PADG_05111 Serine hydroxymethyltransferase, Paracoccidioides brasiliensis [C1GCX5]

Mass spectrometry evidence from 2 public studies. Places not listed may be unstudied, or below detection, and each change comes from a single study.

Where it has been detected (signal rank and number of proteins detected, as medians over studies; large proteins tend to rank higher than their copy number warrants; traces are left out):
yeast cells  no. 84 of 1200 (1 study)
cultured cells  no. 160 of 1800 (1 study)

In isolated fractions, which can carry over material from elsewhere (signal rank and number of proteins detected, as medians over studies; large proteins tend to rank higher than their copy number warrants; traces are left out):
cultured cells, extracellular vesicles  no. 130 of 660 (1 study)